Pah – Phenylalanine-4-hydroxylase in Rattus norvegicus

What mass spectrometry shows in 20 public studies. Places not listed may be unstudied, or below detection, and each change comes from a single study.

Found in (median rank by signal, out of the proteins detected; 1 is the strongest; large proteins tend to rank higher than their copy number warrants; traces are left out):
* liver: no. 100 of 3300 (13 studies, middle half 72 to 150)
* primary hepatocytes: no. 120 of 2200 (1 study)
* kidney: no. 180 of 4000 (6 studies, 80 to 400)
* kidney tubules: no. 340 of 5900 (1 study)
* urine: no. 460 of 1900 (1 study)
* glomerulus: no. 1000 of 6200 (1 study)
* liver microtissues: no. 610 of 880 (1 study)
* testis: no. 1500 of 3000 (4 studies, 900 to 1900)

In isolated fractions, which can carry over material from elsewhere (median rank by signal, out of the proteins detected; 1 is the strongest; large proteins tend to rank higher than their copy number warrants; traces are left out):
* outer renal cortex, depleted of abundant proteins: no. 120 of 1500 (1 study)
* juxtamedullary renal cortex, depleted of abundant proteins: no. 130 of 1500 (1 study)
* primary hepatocytes, culture medium: no. 110 of 720 (1 study)
* liver, microsomes: no. 600 of 5400 (1 study)

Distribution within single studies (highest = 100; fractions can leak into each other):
* liver 100, kidney 38, testis 3, skeletal muscle 1, down to lung 1
* kidney 100, testis 11

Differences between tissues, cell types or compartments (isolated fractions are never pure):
* brain vs liver, in Rattus norvegicus: quantified only in liver (n=3)
* kidney vs lung, in Rattus norvegicus: 59× higher (n=8, technical repeats)
* kidney vs liver, in Rattus norvegicus: 1.8× lower (n=3)
* tubules vs glomeruli, after ex vivo perifusion, in Rattus norvegicus: 6.4× higher (n=3)
* liver vs brain, in Rattus norvegicus: 3.9× higher (n=8, technical repeats)
* lung vs kidney, in Rattus norvegicus: quantified only in kidney (n=4)
* testis vs liver, both fresh frozen, in Rattus norvegicus: 9.5× lower (n=4)
* testis vs kidney, in Rattus norvegicus: 8.7× lower (n=4)
* testis vs liver, in Rattus norvegicus: 14× lower (n=3)